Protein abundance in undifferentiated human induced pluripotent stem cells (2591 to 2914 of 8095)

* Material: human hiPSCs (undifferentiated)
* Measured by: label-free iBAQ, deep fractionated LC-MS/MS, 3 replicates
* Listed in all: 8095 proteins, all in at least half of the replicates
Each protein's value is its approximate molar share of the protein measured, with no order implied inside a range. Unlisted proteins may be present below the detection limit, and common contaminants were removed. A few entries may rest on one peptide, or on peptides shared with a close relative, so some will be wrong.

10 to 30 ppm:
ABI1 (Abl interactor 1) [Q8IZP0]; ACOT9 (Acyl-coenzyme A thioesterase 9, mitochondrial) [Q9Y305]; ACY1 (Aminoacylase-1) [Q03154]; ADPRS (ADP-ribosylhydrolase ARH3) [Q9NX46]; ADRM1 (Proteasomal ubiquitin receptor ADRM1) [Q16186]; AIDA (Axin interactor, dorsalization-associated protein) [Q96BJ3]; AKAP1 (A-kinase anchor protein 1, mitochondrial) [Q92667]; AKAP13 (A-kinase anchor protein 13) [Q12802]; AKR7A2 (Aflatoxin B1 aldehyde reductase member 2) [O43488]; ALG8 (Dolichyl pyrophosphate Glc1Man9GlcNAc2 alpha-1,3-glucosyltransferase) [Q9BVK2]; ANKFY1 (Rabankyrin-5) [Q9P2R3].
ANKHD1 (Ankyrin repeat and KH domain-containing protein 1) [Q8IWZ3]; ANKS1A (Ankyrin repeat and SAM domain-containing protein 1A) [Q92625]; ARFGAP1 (ADP-ribosylation factor GTPase-activating protein 1) [Q8N6T3]; ARFIP2 (Arfaptin-2) [P53365]; ARG2 (Arginase-2, mitochondrial) [P78540]; ARHGEF1 (Rho guanine nucleotide exchange factor 1) [Q92888]; ARID1B (AT-rich interactive domain-containing protein 1B) [Q8NFD5]; ARID3A (AT-rich interactive domain-containing protein 3A) [Q99856]; ARMC6 (Armadillo repeat-containing protein 6) [Q6NXE6]; ARMCX3 (Armadillo repeat-containing X-linked protein 3) [Q9UH62]; ARRB2 (Beta-arrestin-2) [P32121].
ASH2L (Set1/Ash2 histone methyltransferase complex subunit ASH2) [Q9UBL3]; ASPH (Aspartyl/asparaginyl beta-hydroxylase) [Q12797]; ATAD3B (ATPase family AAA domain-containing protein 3B) [Q5T9A4]; ATP6V1D (V-type proton ATPase subunit D) [Q9Y5K8]; AVEN (Cell death regulator Aven) [Q9NQS1]; BRK1 (Protein BRICK1) [Q8WUW1]; C12orf57 (Protein C10) [Q99622]; C1RL (Complement C1r subcomponent-like protein) [Q9NZP8]; CC2D1A (Coiled-coil and C2 domain-containing protein 1A) [Q6P1N0]; CCDC88A (Girdin) [Q3V6T2]; CCN1 (CCN family member 1) [O00622].
CDK4 (Cyclin-dependent kinase 4) [P11802]; CDKAL1 (Threonylcarbamoyladenosine tRNA methylthiotransferase) [Q5VV42]; CDKN2AIPNL (CDKN2AIP N-terminal-like protein) [Q96HQ2]; CFAP298 (Cilia- and flagella-associated protein 298) [P57076]; CGGBP1 (CGG triplet repeat-binding protein 1) [Q9UFW8]; CHEK2 (Serine/threonine-protein kinase Chk2) [O96017]; CLNS1A (Methylosome subunit pICln) [P54105]; CMSS1 (Protein CMSS1) [Q9BQ75]; CNOT7 (CCR4-NOT transcription complex subunit 7) [Q9UIV1]; COG4 (Conserved oligomeric Golgi complex subunit 4) [Q9H9E3]; CORO1A (Coronin-1A) [P31146].
CORO7 (Coronin-7) [P57737]; CSNK1D (Casein kinase I isoform delta) [P48730]; CTTNBP2NL (CTTNBP2 N-terminal-like protein) [Q9P2B4]; CTU2 (Cytoplasmic tRNA 2-thiolation protein 2) [Q2VPK5]; CYB5R2 (NADH-cytochrome b5 reductase 2) [Q6BCY4]; DCTN4 (Dynactin subunit 4) [Q9UJW0]; DHPS (Deoxyhypusine synthase) [P49366]; DIP2C (Disco-interacting protein 2 homolog C) [Q9Y2E4]; DNA2 (DNA replication ATP-dependent helicase/nuclease DNA2) [P51530]; DNAJA3 (DnaJ homolog subfamily A member 3, mitochondrial) [Q96EY1]; DNAJB5 (DnaJ homolog subfamily B member 5) [O75953].
DPH5 (Diphthine methyl ester synthase) [Q9H2P9]; DPM1 (Dolichol-phosphate mannosyltransferase subunit 1) [O60762]; DR1 (Protein Dr1) [Q01658]; DTD1 (D-aminoacyl-tRNA deacylase 1) [Q8TEA8]; DUSP3 (Dual specificity protein phosphatase 3) [P51452]; DYNC1LI2 (Cytoplasmic dynein 1 light intermediate chain 2) [O43237]; ECHDC1 (Ethylmalonyl-CoA decarboxylase) [Q9NTX5]; EHMT2 (Histone-lysine N-methyltransferase EHMT2) [Q96KQ7]; EIF2B4 (Translation initiation factor eIF2B subunit delta) [Q9UI10]; EIF2B5 (Translation initiation factor eIF2B subunit epsilon) [Q13144]; ELMOD2 (ELMO domain-containing protein 2) [Q8IZ81].
EMC2 (ER membrane protein complex subunit 2) [Q15006]; EMC7 (Endoplasmic reticulum membrane protein complex subunit 7) [Q9NPA0]; EMC8 (ER membrane protein complex subunit 8) [O43402]; ENOPH1 (Enolase-phosphatase E1) [Q9UHY7]; EP300 (Histone acetyltransferase p300) [Q09472]; EP400 (E1A-binding protein p400) [Q96L91]; ERCC2 (General transcription and DNA repair factor IIH helicase subunit XPD) [P18074]; ERLIN1 (Erlin-1) [O75477]; ERMP1 (Endoplasmic reticulum metallopeptidase 1) [Q7Z2K6]; ESF1 (ESF1 homolog) [Q9H501]; ESRP2 (Epithelial splicing regulatory protein 2) [Q9H6T0].
EXOC1 (Exocyst complex component 1) [Q9NV70]; EXOC8 (Exocyst complex component 8) [Q8IYI6]; FAH (Fumarylacetoacetase) [P16930]; FAM50A (Protein FAM50A) [Q14320]; FAM98A (Protein FAM98A) [Q8NCA5]; FBLN1 (Fibulin-1) [P23142]; FBXO22 (F-box only protein 22) [Q8NEZ5]; FLAD1 (FAD synthase) [Q8NFF5]; FRAS1 (Extracellular matrix organizing protein FRAS1) [Q86XX4]; FSD1 (Fibronectin type III and SPRY domain-containing protein 1) [Q9BTV5]; FXR2 (RNA-binding protein FXR2) [P51116].
FZD7 (Frizzled-7) [O75084]; GALM (Galactose mutarotase) [Q96C23]; GALNT1 (Polypeptide N-acetylgalactosaminyltransferase 1) [Q10472]; GAR1 (H/ACA ribonucleoprotein complex subunit 1) [Q9NY12]; GCDH (Glutaryl-CoA dehydrogenase, mitochondrial) [Q92947]; GDAP1 (Ganglioside-induced differentiation-associated protein 1) [Q8TB36]; GEMIN6 (Gem-associated protein 6) [Q8WXD5]; GIPC1 (PDZ domain-containing protein GIPC1) [O14908]; GLUL (Glutamine synthetase) [P15104]; GLYR1 (Cytokine-like nuclear factor N-PAC) [Q49A26]; GMPPA (Mannose-1-phosphate guanylyltransferase regulatory subunit alpha) [Q96IJ6].
GOLGA2 (Golgin subfamily A member 2) [Q08379]; GPX1 (Glutathione peroxidase 1) [P07203]; GRN (Progranulin) [P28799]; GSK3A (Glycogen synthase kinase-3 alpha) [P49840]; GTF2B (Transcription initiation factor IIB) [Q00403]; GTF2H2C (General transcription factor IIH subunit 2-like protein) [Q6P1K8]; GYG1 (Glycogenin-1) [P46976]; HAUS4 (HAUS augmin-like complex subunit 4) [Q9H6D7]; HDDC2 (5'-deoxynucleotidase HDDC2) [Q7Z4H3]; HEBP2 (Heme-binding protein 2) [Q9Y5Z4]; HERC2 (E3 ubiquitin-protein ligase HERC2) [O95714].
HLA-A (HLA class I histocompatibility antigen, A alpha chain) [P04439]; HLTF (Helicase-like transcription factor) [Q14527]; HMGCR (3-hydroxy-3-methylglutaryl-coenzyme A reductase) [P04035]; HMOX2 (Heme oxygenase 2) [P30519]; HPF1 (Histone PARylation factor 1) [Q9NWY4]; HPR (Haptoglobin-related protein) [P00739]; HSDL1 (Inactive hydroxysteroid dehydrogenase-like protein 1) [Q3SXM5]; HSPB1 (Heat shock protein beta-1) [P04792]; IDH3A (Isocitrate dehydrogenase [NAD] subunit alpha, mitochondrial) [P50213]; IMPA2 (Inositol monophosphatase 2) [O14732]; INPP5F (Phosphatidylinositide phosphatase SAC2) [Q9Y2H2].
IRF3 (Interferon regulatory factor 3) [Q14653]; ITGB5 (Integrin beta-5) [P18084]; ITM2C (Integral membrane protein 2C) [Q9NQX7]; ITPK1 (Inositol-tetrakisphosphate 1-kinase) [Q13572]; LAMTOR5 (Ragulator complex protein LAMTOR5) [O43504]; LANCL2 (LanC-like protein 2) [Q9NS86]; LDB1 (LIM domain-binding protein 1) [Q86U70]; LIN7C (Protein lin-7 homolog C) [Q9NUP9]; LMCD1 (LIM and cysteine-rich domains protein 1) [Q9NZU5]; LSM12 (Protein LSM12) [Q3MHD2]; LTV1 (Protein LTV1 homolog) [Q96GA3].
LUC7L3 (Luc7-like protein 3) [O95232]; LYAR (Cell growth-regulating nucleolar protein) [Q9NX58]; MAPKAPK2 (MAP kinase-activated protein kinase 2) [P49137]; MARK3 (MAP/microtubule affinity-regulating kinase 3) [P27448]; MCTS1 (Malignant T-cell-amplified sequence 1) [Q9ULC4]; MED20 (Mediator of RNA polymerase II transcription subunit 20) [Q9H944]; MGMT (Methylated-DNA--protein-cysteine methyltransferase) [P16455]; MPHOSPH10 (U3 small nucleolar ribonucleoprotein protein MPP10) [O00566]; MPRIP (Myosin phosphatase Rho-interacting protein) [Q6WCQ1]; MRFAP1 (MORF4 family-associated protein 1) [Q9Y605]; MRPL18 (Large ribosomal subunit protein uL18m) [Q9H0U6].
MRPL19 (Large ribosomal subunit protein bL19m) [P49406]; MRPL2 (Large ribosomal subunit protein uL2m) [Q5T653]; MRPL21 (Large ribosomal subunit protein bL21m) [Q7Z2W9]; MRPL53 (Large ribosomal subunit protein mL53) [Q96EL3]; MRPS18B (Small ribosomal subunit protein mS40) [Q9Y676]; MRPS26 (Small ribosomal subunit protein mS26) [Q9BYN8]; MRPS30 (Large ribosomal subunit protein mL65) [Q9NP92]; MRRF (Ribosome-recycling factor, mitochondrial) [Q96E11]; MSI1 (RNA-binding protein Musashi homolog 1) [O43347]; MT-ATP8 (ATP synthase F(0) complex subunit 8) [P03928]; MTDH (Protein LYRIC) [Q86UE4].
MTOR (Serine/threonine-protein kinase mTOR) [P42345]; MTR (Methionine synthase) [Q99707]; MXRA5 (Matrix-remodeling-associated protein 5) [Q9NR99]; MYO1E (Unconventional myosin-Ie) [Q12965]; MYO9B (Unconventional myosin-IXb) [Q13459]; NAGK (N-acetyl-D-glucosamine kinase) [Q9UJ70]; NBN (Nibrin) [O60934]; NDRG3 (Protein NDRG3) [Q9UGV2]; NDUFA2 (NADH dehydrogenase [ubiquinone] 1 alpha subcomplex subunit 2) [O43678]; NDUFA7 (NADH dehydrogenase [ubiquinone] 1 alpha subcomplex subunit 7) [O95182]; NDUFC2 (NADH dehydrogenase [ubiquinone] 1 subunit C2) [O95298].
NEFH (Neurofilament heavy polypeptide) [P12036]; NELFCD (Negative elongation factor C/D) [Q8IXH7]; NFS1 (Cysteine desulfurase) [Q9Y697]; NFXL1 (NF-X1-type zinc finger protein NFXL1) [Q6ZNB6]; NIBAN1 (Protein Niban 1) [Q9BZQ8]; NIF3L1 (NIF3-like protein 1) [Q9GZT8]; NIPSNAP2 (Protein NipSnap homolog 2) [O75323]; NME7 (Nucleoside diphosphate kinase homolog 7) [Q9Y5B8]; NOVA1 (RNA-binding protein Nova-1) [P51513]; NRXN2 (Neurexin-2) [Q9P2S2]; NSD2 (Histone-lysine N-methyltransferase NSD2) [O96028].
NUDCD3 (NudC domain-containing protein 3) [Q8IVD9]; NUDT3 (Diphosphoinositol polyphosphate phosphohydrolase 1) [O95989]; OCRL (Inositol polyphosphate 5-phosphatase OCRL) [Q01968]; ORM2 (Alpha-1-acid glycoprotein 2) [P19652]; OSBPL9 (Oxysterol-binding protein-related protein 9) [Q96SU4]; OSGEP (tRNA N6-adenosine threonylcarbamoyltransferase) [Q9NPF4]; PACSIN3 (Protein kinase C and casein kinase substrate in neurons protein 3) [Q9UKS6]; PARD3 (Partitioning defective 3 homolog) [Q8TEW0]; PBXIP1 (Pre-B-cell leukemia transcription factor-interacting protein 1) [Q96AQ6]; PCBD1 (Pterin-4-alpha-carbinolamine dehydratase) [P61457]; PCCB (Propionyl-CoA carboxylase beta chain, mitochondrial) [P05166].
PCYT1A (Choline-phosphate cytidylyltransferase A) [P49585]; PDE6D (Retinal rod rhodopsin-sensitive cGMP 3',5'-cyclic phosphodiesterase subunit delta) [O43924]; PDHX (Pyruvate dehydrogenase protein X component, mitochondrial) [O00330]; PEX5 (Peroxisomal targeting signal 1 receptor) [P50542]; PHLDB1 (Pleckstrin homology-like domain family B member 1) [Q86UU1]; PHPT1 (14 kDa phosphohistidine phosphatase) [Q9NRX4]; PIK3C3 (Phosphatidylinositol 3-kinase catalytic subunit type 3) [Q8NEB9]; PIP4K2C (Phosphatidylinositol 5-phosphate 4-kinase type-2 gamma) [Q8TBX8]; PITPNA (Phosphatidylinositol transfer protein alpha isoform) [Q00169]; PKN1 (Serine/threonine-protein kinase N1) [Q16512]; PLXNB2 (Plexin-B2) [O15031].
PNKP (Bifunctional polynucleotide phosphatase/kinase) [Q96T60]; POGLUT2 (Protein O-glucosyltransferase 2) [Q6UW63]; POLA2 (DNA polymerase alpha subunit B) [Q14181]; POLDIP2 (Polymerase delta-interacting protein 2) [Q9Y2S7]; POLR1B (DNA-directed RNA polymerase I subunit RPA2) [Q9H9Y6]; POLR3B (DNA-directed RNA polymerase III subunit RPC2) [Q9NW08]; POLR3C (DNA-directed RNA polymerase III subunit RPC3) [Q9BUI4]; POLR3G (DNA-directed RNA polymerase III subunit RPC7) [O15318]; PPHLN1 (Periphilin-1) [Q8NEY8]; PPME1 (Protein phosphatase methylesterase 1) [Q9Y570]; PPP1R10 (Serine/threonine-protein phosphatase 1 regulatory subunit 10) [Q96QC0].
PPP3R1 (Calcineurin subunit B type 1) [P63098]; PRCP (Lysosomal Pro-X carboxypeptidase) [P42785]; PRKAG1 (5'-AMP-activated protein kinase subunit gamma-1) [P54619]; PRKD2 (Serine/threonine-protein kinase D2) [Q9BZL6]; PRPS2 (Ribose-phosphate pyrophosphokinase 2) [P11908]; PRRC2B (Protein PRRC2B) [Q5JSZ5]; PRUNE1 (Exopolyphosphatase PRUNE1) [Q86TP1]; PSRC1 (Proline/serine-rich coiled-coil protein 1) [Q6PGN9]; PTGIS (Prostacyclin synthase) [Q16647]; PTPA (Serine/threonine-protein phosphatase 2A activator) [Q15257]; PTPN9 (Tyrosine-protein phosphatase non-receptor type 9) [P43378].
PTRHD1 (Putative peptidyl-tRNA hydrolase PTRHD1) [Q6GMV3]; RAB4A (Ras-related protein Rab-4A) [P20338]; RAB8B (Ras-related protein Rab-8B) [Q92930]; RAB9A (Ras-related protein Rab-9A) [P51151]; RABGGTA (Geranylgeranyl transferase type-2 subunit alpha) [Q92696]; RABGGTB (Geranylgeranyl transferase type-2 subunit beta) [P53611]; RAI1 (Retinoic acid-induced protein 1) [Q7Z5J4]; RAP2A (Ras-related protein Rap-2a) [P10114]; RBBP5 (Retinoblastoma-binding protein 5) [Q15291]; RBM12B (RNA-binding protein 12B) [Q8IXT5]; REPS1 (RalBP1-associated Eps domain-containing protein 1) [Q96D71].
RFC1 (Replication factor C subunit 1) [P35251]; RNASEH2A (Ribonuclease H2 subunit A) [O75792]; ROMO1 (Reactive oxygen species modulator 1) [P60602]; RPUSD2 (Pseudouridylate synthase RPUSD2) [Q8IZ73]; RRS1 (Ribosome biogenesis regulatory protein homolog) [Q15050]; SAFB (Scaffold attachment factor B1) [Q15424]; SAP130 (Histone deacetylase complex subunit SAP130) [Q9H0E3]; SBNO1 (Protein strawberry notch homolog 1) [A3KN83]; SCAF4 (SR-related and CTD-associated factor 4) [O95104]; SCAMP1 (Secretory carrier-associated membrane protein 1) [O15126]; SCCPDH (Saccharopine dehydrogenase-like oxidoreductase) [Q8NBX0].
SCYL1 (N-terminal kinase-like protein) [Q96KG9]; SDAD1 (Protein SDA1 homolog) [Q9NVU7]; SDCBP (Syntenin-1) [O00560]; SEC24B (Protein transport protein Sec24B) [O95487]; SEPTIN8 (Septin-8) [Q92599]; SF3B5 (Splicing factor 3B subunit 5) [Q9BWJ5]; SH3BP4 (SH3 domain-binding protein 4) [Q9P0V3]; SKP2 (S-phase kinase-associated protein 2) [Q13309]; SLK (STE20-like serine/threonine-protein kinase) [Q9H2G2]; SMARCD2 (SWI/SNF-related matrix-associated actin-dependent regulator of chromatin subfamily D member 2) [Q92925]; SMG1 (Serine/threonine-protein kinase SMG1) [Q96Q15].
SOD2 (Superoxide dismutase [Mn], mitochondrial) [P04179]; SORT1 (Sortilin) [Q99523]; SPECC1L (Cytospin-A) [Q69YQ0]; SPOUT1 (28S rRNA (uridine-N(3))-methyltransferase) [Q5T280]; SPTLC2 (Serine palmitoyltransferase 2) [O15270]; SRPK2 (SRSF protein kinase 2) [P78362]; STRIP1 (Striatin-interacting protein 1) [Q5VSL9]; STXBP3 (Syntaxin-binding protein 3) [O00186]; SURF2 (Surfeit locus protein 2) [Q15527]; SZRD1 (SUZ RNA-binding domain-containing) [Q7Z422]; TAF6 (Transcription initiation factor TFIID subunit 6) [P49848].
TAGLN3 (Transgelin-3) [Q9UI15]; TAOK1 (Serine/threonine-protein kinase TAO1) [Q7L7X3]; TARS2 (Threonine--tRNA ligase, mitochondrial) [Q9BW92]; TBK1 (Serine/threonine-protein kinase TBK1) [Q9UHD2]; TBL2 (Transducin beta-like protein 2) [Q9Y4P3]; TCEAL4 (Transcription elongation factor A protein-like 4) [Q96EI5]; TCF25 (Ribosome quality control complex subunit TCF25) [Q9BQ70]; THAP5 (THAP domain-containing protein 5) [Q7Z6K1]; TIMM10 (Mitochondrial import inner membrane translocase subunit Tim10) [P62072]; TMCO1 (Calcium load-activated calcium channel) [Q9UM00]; TMED4 (Transmembrane emp24 domain-containing protein 4) [Q7Z7H5].
TMEM126A (Transmembrane protein 126A) [Q9H061]; TMEM167A (Protein kish-A) [Q8TBQ9]; TMX3 (Protein disulfide-isomerase TMX3) [Q96JJ7]; TOE1 (Target of EGR1 protein 1) [Q96GM8]; TP53RK (EKC/KEOPS complex subunit TP53RK) [Q96S44]; TRAF2 (TNF receptor-associated factor 2) [Q12933]; TRAPPC11 (Trafficking protein particle complex subunit 11) [Q7Z392]; TRIM2 (Tripartite motif-containing protein 2) [Q9C040]; TRIP12 (E3 ubiquitin-protein ligase TRIP12) [Q14669]; TRMT1L (tRNA (guanine(27)-N(2))-dimethyltransferase) [Q7Z2T5]; TRMT6 (tRNA (adenine(58)-N(1))-methyltransferase non-catalytic subunit TRM6) [Q9UJA5].
TRUB1 (Pseudouridylate synthase TRUB1) [Q8WWH5]; TSC22D1 (TSC22 domain family protein 1) [Q15714]; TSTD1 (Thiosulfate:glutathione sulfurtransferase) [Q8NFU3]; TUBGCP3 (Gamma-tubulin complex component 3) [Q96CW5]; UACA (Uveal autoantigen with coiled-coil domains and ankyrin repeats) [Q9BZF9]; UBE2E2 (Ubiquitin-conjugating enzyme E2 E2) [Q96LR5]; UBE2R2 (Ubiquitin-conjugating enzyme E2 R2) [Q712K3]; UBE2T (Ubiquitin-conjugating enzyme E2 T) [Q9NPD8]; UBR1 (E3 ubiquitin-protein ligase UBR1) [Q8IWV7]; UNC119B (Protein unc-119 homolog B) [A6NIH7]; UQCRB (Cytochrome b-c1 complex subunit 7) [P14927].
USP19 (Ubiquitin carboxyl-terminal hydrolase 19) [O94966]; USP47 (Ubiquitin carboxyl-terminal hydrolase 47) [Q96K76]; UTP11 (Probable U3 small nucleolar RNA-associated protein 11) [Q9Y3A2]; UTP25 (U3 small nucleolar RNA-associated protein 25 homolog) [Q68CQ4]; UTP3 (Something about silencing protein 10) [Q9NQZ2]; UTP4 (U3 small nucleolar RNA-associated protein 4 homolog) [Q969X6]; VAV2 (Guanine nucleotide exchange factor VAV2) [P52735]; VIRMA (Protein virilizer homolog) [Q69YN4]; VPS11 (Vacuolar protein sorting-associated protein 11 homolog) [Q9H270]; VPS33A (Vacuolar protein sorting-associated protein 33A) [Q96AX1]; VPS51 (Vacuolar protein sorting-associated protein 51 homolog) [Q9UID3].
VPS53 (Vacuolar protein sorting-associated protein 53 homolog) [Q5VIR6]; VWA8 (von Willebrand factor A domain-containing protein 8) [A3KMH1]; WASF2 (Actin-binding protein WASF2) [Q9Y6W5]; WASHC2C (WASH complex subunit 2C) [Q9Y4E1]; WDR70 (WD repeat-containing protein 70) [Q9NW82]; WDR82 (WD repeat-containing protein 82) [Q6UXN9]; WIZ (Protein Wiz) [O95785]; XPO4 (Exportin-4) [Q9C0E2]; YES1 (Tyrosine-protein kinase Yes) [P07947]; YTHDC1 (YTH domain-containing protein 1) [Q96MU7]; ZC3H13 (Zinc finger CCCH domain-containing protein 13) [Q5T200].
ZC3H4 (Zinc finger CCCH domain-containing protein 4) [Q9UPT8]; ZFAND6 (AN1-type zinc finger protein 6) [Q6FIF0]; ZNF106 (Zinc finger protein 106) [Q9H2Y7]; ZNF428 (Zinc finger protein 428) [Q96B54]; ZNF706 (Zinc finger protein 706) [Q9Y5V0].